**Homo sapiens DCLRE1B (5' exonuclease Apollo)**

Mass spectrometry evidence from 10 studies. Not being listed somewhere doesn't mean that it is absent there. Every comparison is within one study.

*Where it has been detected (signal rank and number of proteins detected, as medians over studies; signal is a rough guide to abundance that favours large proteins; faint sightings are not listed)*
* CD4+ T cells — no. 5100 of 7700 (1 study)
* D283 Med cells — no. 6200 of 9600 (1 study)
* MCF7 cells — no. 6200 of 8900 (1 study)

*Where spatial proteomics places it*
* nucleus — NCI-H1568 cells, NCI-H2009 cells

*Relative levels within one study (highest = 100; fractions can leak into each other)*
* MCF7 cells 100, LCC2 cells 97, HCC70 cells 92, HCC1937 cells 76, down to HCC1954 cells 53
* MCF7 cells 100, HCC38 cells 74, BT-20 cells 68, HCC1419 cells 68, down to MDA-MB-157 cells 50

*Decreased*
* gefitinib (48 h) vs untreated, both with control siRNA — human A431 epidermoid carcinoma cells — 1.6x (n=3)
* gefitinib (48 h) vs untreated, both with BCL6 siRNA — human A431 epidermoid carcinoma cells — 1.4x (n=3)
* elesclomol with CuCl2 vs vehicle (DMSO) — human HT-1080 fibrosarcoma cells — 1.4x (n=3)
* tamoxifen-resistant (TAMR) vs parental, both serum-starved and unstimulated — human MCF7 breast cancer cells — 2.4x (n=3)

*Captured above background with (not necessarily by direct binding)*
* TRF2 ChIP vs IgG ChIP — anti-telomere-factor ChIP pull-downs of crosslinked chromatin from human U2OS cells — quantified only in TRF2 ChIP (n=4)
* TRF2 ChIP vs IgG ChIP — anti-TRF2 ChIP from crosslinked human U2OS cells vs anti-IgG ChIP from crosslinked human U2OS cells — quantified only in TRF2 ChIP (n=4)
* TurboID-Δ133p53β pull-down vs TurboID alone — streptavidin pull-downs from human U2OS Flp-In T-REx cells expressing TurboID fusions, induced with tetracycline for 24 h — quantified only in Δ133p53β (n=3)